# TG 20:5_40:7

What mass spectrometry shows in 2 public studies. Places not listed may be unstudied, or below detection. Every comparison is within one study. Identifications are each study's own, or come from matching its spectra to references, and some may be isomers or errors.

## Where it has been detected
  liver (Mus musculus): 1 study
  liver tumor (Mus musculus): 1 study

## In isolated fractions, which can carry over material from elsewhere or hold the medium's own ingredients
  SH-SY5Y cells, endolysosomes (Homo sapiens): 1 study

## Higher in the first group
  high fat diet vs control diet, both PBS injected — liver of adult male C57BL/6N mice — 6.3-fold (n=4)